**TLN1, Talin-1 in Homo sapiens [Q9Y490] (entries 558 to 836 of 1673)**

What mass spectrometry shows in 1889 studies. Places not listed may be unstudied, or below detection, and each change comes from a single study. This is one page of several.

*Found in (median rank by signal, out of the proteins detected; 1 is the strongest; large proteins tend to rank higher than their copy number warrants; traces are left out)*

- blood	rank 130 of 950 (3 studies, 120 to 200)
- breast lobules	rank 130 of 900 (1 study)
- A549-ACE2 cells (Homo sapiens with Severe acute respiratory syndrome-related coronavirus)	rank 320 of 5700 (1 study)
- pancreas	rank 250 of 3600 (6 studies, 230 to 970)
- medulloblastoma tumor	rank 390 of 8300 (1 study)
- endometrium	rank 270 of 4000 (1 study)
- T cells	rank 260 of 3700 (7 studies, 120 to 320)
- SK-N-BE(2) cells (Homo sapiens with Human alphaherpesvirus 3)	rank 320 of 5600 (1 study)
- Calu-3 cells (Homo sapiens with Severe acute respiratory syndrome coronavirus 2)	rank 370 of 7400 (4 studies, 27 to 1000)
- peripheral nerve	rank 93 of 450 (1 study)
- hematopoietic stem cells	rank 260 of 3500 (1 study)
- HPDE cells	rank 220 of 2500 (1 study)
- SH-SY5Y cells	rank 370 of 7100 (16 studies, middle half 120 to 480)
- PANC-1 and stellate cell co-culture	rank 210 of 2200 (1 study)
- mature scar	rank 170 of 1400 (1 study)
- sonicate fluid	rank 200 of 1900 (2 studies, 75 to 320)
- 3D intestinal model (Homo sapiens with Entamoeba histolytica)	rank 160 of 1200 (1 study)
- OVCAR-8 cells	rank 350 of 6000 (3 studies, 44 to 400)
- aortic valve	rank 280 of 3800 (1 study)
- pancreatic ductal adenocarcinoma cells	rank 170 of 1400 (1 study)
- LNCaP-abl cells	rank 200 of 1900 (1 study)
- MFM223 and MDA-MB-231 cells	rank 380 of 6900 (1 study)
- H1688 cells	rank 210 of 2200 (1 study)
- lung alveoli	rank 190 of 1700 (1 study)
- SK-N-BE(2) cells	rank 370 of 6600 (2 studies, 280 to 460)
- SU.86.86 cells	rank 410 of 7900 (1 study)
- gastric tumor tissue immune cells	rank 190 of 1600 (1 study)
- Jurkat cells	rank 350 of 5600 (19 studies, middle half 120 to 480)
- HEK293T cells	rank 320 of 4700 (50 studies, middle half 160 to 660)
- Caco-2 cells	rank 320 of 4500 (7 studies, 85 to 1100)
- OVSAHO cells	rank 330 of 5000 (1 study)
- skull	rank 310 of 4200 (2 studies, 210 to 410)
- pancreatic cancer cells	rank 380 of 6300 (3 studies, 330 to 670)
- PL45 cells	rank 240 of 2500 (1 study)
- liver	rank 330 of 4700 (21 studies, middle half 200 to 640)
- CD8+ CAR-T cells	rank 380 of 6400 (1 study)
- K562 cells	rank 370 of 5900 (24 studies, middle half 150 to 500)
- RH36 cells	rank 320 of 4300 (1 study)
- thyroid gland	rank 310 of 4000 (3 studies, 69 to 370)
- B cells	rank 260 of 2900 (3 studies, 16 to 400)
- MKN cells	rank 230 of 2200 (1 study)
- iPSC-derived neuronal cells	rank 430 of 7600 (1 study)
- meninges	rank 260 of 2800 (2 studies, 100 to 420)
- RMG-1 cells	rank 250 of 2500 (1 study)
- gingival crevicular fluid (Homo sapiens with microbial community)	rank 250 of 2500 (1 study)
- 451Lu cells	rank 310 of 4000 (1 study)
- oral squamous cell carcinoma	rank 340 of 4600 (1 study)
- cerebral arteries	rank 100 of 430 (1 study)
- peritoneum	rank 91 of 320 (1 study)
- leukemic stem/progenitor cells	rank 450 of 7800 (1 study)
- dental pulp	rank 150 of 870 (1 study)
- ChiPS4 cells	rank 320 of 3900 (1 study)
- olfactory mucosa	rank 300 of 3300 (1 study)
- nasal secretions	rank 190 of 1400 (1 study)
- RD cells	rank 460 of 7700 (2 studies, 280 to 630)
- MOLM-13 cells	rank 360 of 4800 (4 studies, 42 to 460)
- MKL-1 cells (Homo sapiens with Merkel cell polyomavirus)	rank 330 of 3900 (1 study)
- low-grade serous ovarian cancer cells	rank 300 of 3400 (1 study)
- imBMEP-A cells	rank 310 of 3500 (1 study)
- mobilized peripheral blood CD34+ cells	rank 480 of 8300 (1 study)
- OPM-2 cells	rank 480 of 8100 (1 study)
- SK-HEP-1 cells	rank 320 of 3600 (1 study)
- EA.hy926 cells	rank 470 of 7900 (2 studies, 330 to 610)
- ES-2 cells	rank 370 of 4800 (1 study)
- NCI-H23 cells	rank 400 of 5400 (2 studies, 240 to 550)
- CA1 region of hippocampus	rank 390 of 5300 (1 study)
- skeletal muscle interstitial fluid	rank 100 of 380 (1 study)
- Huh7 xenograft tumor (Homo sapiens with Mus musculus)	rank 360 of 4400 (1 study)
- melanoma	rank 460 of 7300 (3 studies, 49 to 740)
- cytotrophoblast progenitor cells	rank 290 of 2900 (1 study)
- BeWo b30 cells	rank 340 of 4000 (1 study)
- neuroepithelial stem cells	rank 310 of 3200 (1 study)
- AML cells	rank 410 of 5800 (4 studies, 16 to 600)
- placenta	rank 220 of 1600 (3 studies, 80 to 300)
- prostate tumor orthograft (Homo sapiens with Mus musculus)	rank 300 of 3000 (1 study)
- lymphoma cell lines	rank 520 of 9100 (1 study)
- BEAS-2B cells	rank 280 of 2500 (3 studies, 160 to 330)
- Expi293F cells	rank 320 of 3400 (1 study)
- 22Rv1 cells	rank 390 of 5100 (9 studies, middle half 320 to 1200)
- induced pluripotent stem cells	rank 460 of 7000 (20 studies, middle half 240 to 800)
- HMC3 cells	rank 500 of 8100 (2 studies, 280 to 710)
- pheochromocytoma cells	rank 330 of 3600 (1 study)
- SF188 cells	rank 290 of 2800 (1 study)
- bone marrow plasma cells	rank 390 of 4900 (2 studies, 9 to 780)
- arterial media	rank 140 of 670 (1 study)
- PSN1 cells	rank 530 of 8900 (1 study)
- HAP1 cells	rank 470 of 7000 (12 studies, middle half 100 to 730)
- alveolar type 2 epithelial cells	rank 290 of 2600 (1 study)
- VM-Cub-1 cells	rank 280 of 2400 (1 study)
- head and neck squamous cell carcinoma tumor	rank 540 of 9200 (1 study)
- trigeminal ganglion	rank 270 of 2300 (1 study)
- Huh1 cells	rank 440 of 5900 (2 studies, 45 to 830)
- small intestine epithelium	rank 170 of 890 (1 study)
- intervertebral disc	rank 210 of 1400 (1 study)
- Capan-2 cells	rank 280 of 2400 (3 studies, 260 to 340)
- PeTa cells	rank 350 of 3700 (1 study)
- NLF cells	rank 350 of 3600 (1 study)
- ovary	rank 350 of 3600 (2 studies, 330 to 380)
- EGI-1 cells	rank 450 of 5800 (1 study)
- AMO-1 cells	rank 380 of 3900 (2 studies, 94 to 660)
- Mast97 cells	rank 560 of 8700 (1 study)
- lung fibroblasts on scaffold	rank 120 of 390 (1 study)
- PC-3 and PC-3M cells	rank 310 of 2600 (1 study)
- HMEC-1 cells	rank 350 of 3300 (1 study)
- HPAF-II cells	rank 320 of 2700 (3 studies, 230 to 1100)
- HEK293T cells (Homo sapiens with Severe acute respiratory syndrome coronavirus 2)	rank 440 of 5200 (1 study)
- Huh-7 Lunet cells	rank 320 of 2700 (1 study)
- articular cartilage	rank 380 of 3800 (2 studies, 320 to 430)
- abdominal aorta	rank 150 of 600 (1 study)
- hippocampus	rank 400 of 4200 (3 studies, 300 to 400)
- MM.1S cells	rank 460 of 5600 (8 studies, middle half 42 to 580)
- LN-18 cells	rank 300 of 2300 (1 study)
- prefrontal cortex	rank 440 of 5100 (2 studies, 270 to 620)
- skin tumor	rank 370 of 3500 (2 studies, 250 to 490)
- glioblastoma stem cells	rank 340 of 2900 (2 studies, 68 to 610)
- CFPAC-1 cells	rank 290 of 2200 (2 studies, 250 to 340)
- small airway	rank 320 of 2600 (1 study)
- high-grade glioma	rank 370 of 3500 (2 studies)
- VCaP cells	rank 500 of 6300 (2 studies, 190 to 820)
- left ventricle	rank 440 of 4700 (4 studies, 140 to 720)
- SK-MEL-147 cells	rank 580 of 8000 (1 study)
- MDA-MB-436 cells	rank 260 of 1600 (1 study)
- limbal epithelial stem cells	rank 420 of 4100 (1 study)
- NBL-S cells	rank 410 of 3900 (1 study)
- WaGa cells (Homo sapiens with Merkel cell polyomavirus)	rank 420 of 4200 (1 study)
- 143B cells	rank 440 of 4500 (1 study)
- cartilage	rank 160 of 620 (1 study)
- tumor interstitial fluid	rank 250 of 1400 (2 studies, 68 to 430)
- bile duct	rank 350 of 2800 (2 studies, 290 to 410)
- middle temporal gyrus	rank 380 of 3200 (1 study)
- MUTZ-3 cells	rank 440 of 4200 (1 study)
- HepG2 cells	rank 520 of 5800 (21 studies, middle half 290 to 880)
- QBI-293 cells	rank 570 of 7000 (1 study)
- CHLA-266 cells	rank 360 of 2700 (1 study)
- OVCAR-3 cells	rank 590 of 7300 (3 studies, 450 to 960)
- KCNR cells	rank 640 of 8700 (1 study)
- embryonic stem cells	rank 580 of 7100 (6 studies, 47 to 890)
- intestine	rank 340 of 2400 (2 studies, 210 to 470)
- intrahepatic cholangiocarcinoma cell lines	rank 360 of 2700 (1 study)
- sensorimotor cortex	rank 400 of 3200 (1 study)
- ocular surface	rank 280 of 1600 (1 study)
- wound fluid	rank 190 of 750 (1 study)
- Merkel cell carcinoma xenograft tumor (Homo sapiens with Mus musculus)	rank 740 of 11000 (1 study)
- MAST109 cells	rank 670 of 8700 (1 study)
- HEK293 cells	rank 530 of 5400 (53 studies, middle half 240 to 870)
- right ventricle myocardium	rank 370 of 2600 (1 study)
- bronchoalveolar lavage fluid	rank 310 of 1800 (5 studies, 170 to 460)
- BT-20 cells	rank 560 of 6000 (2 studies, 100 to 1000)
- SU-DIPGXIII cells	rank 370 of 2600 (1 study)
- NT2 cells	rank 570 of 6100 (2 studies, 390 to 760)
- CHP-212 cells	rank 320 of 1900 (1 study)
- LS174T cells	rank 510 of 4700 (2 studies, 220 to 800)
- transplanted colon organoids	rank 510 of 4700 (1 study)
- SK-BR-3 cells	rank 560 of 5600 (3 studies, 67 to 980)
- Caki-2 cells	rank 340 of 2100 (2 studies, 180 to 500)
- sweat	rank 230 of 920 (2 studies, 210 to 250)
- BT-474 cells	rank 580 of 5800 (4 studies, 87 to 1200)
- cardiac organoids	rank 470 of 3900 (1 study)
- HCC38 cells	rank 240 of 960 (1 study)
- MCF7 cells	rank 490 of 4200 (34 studies, middle half 220 to 980)
- HEL cells	rank 560 of 5500 (1 study)
- HaCaT cells	rank 430 of 3200 (8 studies, middle half 340 to 650)
- teratoma	rank 440 of 3400 (1 study)
- NCI-H660 cells	rank 750 of 9500 (1 study)
- epidermal keratinocytes	rank 420 of 2900 (3 studies, 370 to 970)
- colorectal cancer organoids	rank 610 of 6200 (3 studies, 34 to 1000)
- Calu-3 cells	rank 670 of 7400 (2 studies, 340 to 990)
- SK-MEL-239 cells	rank 530 of 4700 (1 study)
- CD4+ CAR-T cells	rank 560 of 5100 (1 study)
- intervertebral disc (Homo sapiens with Mycobacterium tuberculosis)	rank 290 of 1400 (1 study)
- Flp-In 293 cells	rank 690 of 7700 (1 study)
- T-REx-293 cells	rank 670 of 7100 (2 studies, 200 to 1100)
- Ramos cells	rank 530 of 4500 (5 studies, 130 to 680)
- surgical drain fluid	rank 330 of 1700 (1 study)
- NCI-H2030 cells	rank 600 of 5600 (2 studies, 410 to 780)
- A375R cells	rank 600 of 5600 (1 study)
- synovial fluid	rank 180 of 490 (1 study)
- melanoma tumor	rank 420 of 2700 (1 study)
- OE33 cells	rank 550 of 4600 (2 studies, 470 to 620)
- gastric tumor tissue	rank 310 of 1500 (1 study)
- kidney organoids	rank 500 of 3800 (2 studies, 430 to 580)
- nasal epithelium ALI culture (Homo sapiens with Severe acute respiratory syndrome coronavirus 2)	rank 540 of 4300 (1 study)
- NIH:OVCAR-3 cells	rank 580 of 4900 (1 study)
- outer foreskin	rank 200 of 600 (1 study)
- patient-derived tumoroids	rank 680 of 6600 (1 study)
- cerebral organoids	rank 610 of 5400 (9 studies, middle half 530 to 1100)
- intracranial artery	rank 170 of 420 (1 study)
- SK-MEL-2 cells	rank 690 of 6600 (1 study)
- AGS cells	rank 620 of 5300 (3 studies, 520 to 680)
- LP-1 cells	rank 760 of 8100 (1 study)
- 1411H cells	rank 390 of 2100 (1 study)
- nasal epithelium ALI culture	rank 560 of 4300 (1 study)
- LNCaP cells	rank 610 of 5000 (8 studies, middle half 330 to 800)
- hepatocyte spheroids	rank 490 of 3200 (3 studies, 370 to 600)
- epiretinal membrane	rank 300 of 1200 (1 study)
- lymph node	rank 390 of 2000 (1 study)
- choroid plexus organoids	rank 700 of 6300 (1 study)
- hepatocytes	rank 520 of 3500 (7 studies, 180 to 1300)
- SUP-T1 cells	rank 460 of 2700 (2 studies, 120 to 800)
- sputum	rank 330 of 1400 (4 studies, 170 to 710)
- intestinal organoid monolayers (Homo sapiens with microbial community)	rank 710 of 6300 (1 study)
- B-ALL cells	rank 380 of 1800 (1 study)
- induced hepatocytes	rank 690 of 5900 (1 study)
- upper respiratory tract swabs (Homo sapiens with Severe acute respiratory syndrome coronavirus 2)	rank 320 of 1200 (1 study)
- Flp-In T-REx 293 cells	rank 830 of 8300 (1 study)
- brain capillary	rank 180 of 390 (1 study)
- prostate cancer cells	rank 770 of 7100 (3 studies, 520 to 1200)
- ileal surface epithelium	rank 300 of 1100 (1 study)
- red blood cells	rank 240 of 650 (4 studies, 20 to 450)
- SW1463 cells	rank 860 of 8600 (1 study)
- HK-2 cells	rank 640 of 4600 (2 studies, 290 to 980)
- A431 cells	rank 730 of 6200 (4 studies, 610 to 1200)
- lung adenocarcinoma cells	rank 710 of 5600 (3 studies, 630 to 3700)
- CuFi-5 cells	rank 570 of 3700 (1 study)
- esophageal epithelium	rank 470 of 2500 (1 study)
- olfactory bulb	rank 520 of 3000 (2 studies, 200 to 850)
- LPS141 cells	rank 780 of 6600 (1 study)
- inner foreskin	rank 230 of 580 (1 study)
- JHOC-5 cells	rank 810 of 6900 (2 studies, 720 to 900)
- colon goblet cells	rank 800 of 6800 (1 study)
- colorectal adenoma	rank 710 of 5200 (2 studies, 680 to 740)
- HT-29 cells	rank 840 of 7100 (6 studies, 50 to 2000)
- blood serum	rank 220 of 480 (6 studies, 59 to 290)
- KM12C cells	rank 820 of 6800 (1 study)
- pluripotent stem cell-derived neurons	rank 640 of 4100 (1 study)
- KM12SM cells	rank 820 of 6700 (1 study)
- trophoblast stem cells	rank 720 of 5200 (2 studies, 46 to 1400)
- thyroid	rank 440 of 1900 (3 studies, 83 to 460)
- left ventricle myocardium	rank 520 of 2700 (3 studies, 340 to 1900)
- cerebral cortex	rank 750 of 5500 (4 studies, 380 to 1700)
- interventricular septum	rank 750 of 5400 (1 study)
- neural stem cells	rank 940 of 8400 (2 studies, 870 to 1000)
- stem cell-derived islets	rank 700 of 4700 (1 study)
- exocrine pancreas	rank 790 of 5800 (2 studies, 710 to 860)
- jejunal mucosa	rank 830 of 6400 (1 study)
- bronchoalveolar lavage fluid (Homo sapiens with Severe acute respiratory syndrome coronavirus 2)	rank 280 of 720 (1 study)
- IGROV1 cells	rank 740 of 5200 (1 study)
- skin dermal-epidermal junction	rank 310 of 920 (1 study)
- HEK293 Flp-In cells	rank 960 of 8400 (1 study)
- white matter	rank 580 of 3100 (4 studies, 240 to 1100)
- BT12 cells	rank 500 of 2400 (1 study)
- neural progenitor cells	rank 790 of 5700 (5 studies, 300 to 2900)
- KM12 cells	rank 780 of 5500 (2 studies, 62 to 1500)
- HEK293A cells	rank 700 of 4400 (1 study)
- cortical organoids	rank 730 of 4900 (4 studies, 34 to 1100)
- A2780 cells	rank 900 of 7300 (3 studies, 590 to 1300)
- mammary xenograft tumor (Homo sapiens with Mus musculus)	rank 950 of 8100 (1 study)
- PEO1 cells	rank 840 of 6300 (1 study)
- neural stem cell spheroids	rank 550 of 2600 (1 study)
- soleus muscle	rank 730 of 4700 (2 studies, 620 to 840)
- C3A cells	rank 630 of 3400 (1 study)
- CaOV3 cells	rank 770 of 5000 (1 study)
- trophectoderm-like cells	rank 1000 of 8600 (1 study)
- medulla oblongata	rank 590 of 2900 (1 study)
- HepaRG cells	rank 520 of 2200 (3 studies, 90 to 530)
- dorsolateral prefrontal cortex	rank 600 of 2800 (1 study)
- inner limiting membrane	rank 290 of 670 (1 study)
- colon cancer cells	rank 880 of 6100 (1 study)
- right atrial appendage	rank 710 of 3900 (1 study)
- iPSC-derived skeletal muscle cells	rank 380 of 1200 (1 study)
- prostate cancer organoids	rank 950 of 7100 (1 study)
- cerebellar cortex	rank 440 of 1500 (1 study)
- LUHMES cells	rank 780 of 4700 (2 studies, 740 to 810)
- MO3.13 cells	rank 490 of 1800 (4 studies, 190 to 1200)
- heart	rank 600 of 2800 (5 studies, 270 to 710)
- patient-derived glioblastoma cells	rank 730 of 4100 (1 study)
- endometrial organoids	rank 380 of 1100 (1 study)
- drain fluid	rank 440 of 1500 (1 study)
- T47D cells	rank 760 of 4300 (8 studies, middle half 130 to 1100)
- entorhinal cortex	rank 810 of 4800 (1 study)
- blood plasma	rank 240 of 400 (25 studies, middle half 200 to 300)
- saliva	rank 330 of 780 (6 studies, 140 to 720)
- differentiated SH-SY5Y cells	rank 430 of 1300 (1 study)
- brain	rank 800 of 4500 (4 studies, 170 to 1000)
- saliva (microbial community with Homo sapiens)	rank 430 of 1200 (2 studies, 100 to 760)
- vertebral bone marrow	rank 340 of 760 (1 study)
- dermal interstitial fluid	rank 440 of 1300 (1 study)
- iPSC-derived neural stem cells (Homo sapiens with Zika virus)	rank 470 of 1500 (1 study)
- retina	rank 780 of 4100 (2 studies, 630 to 940)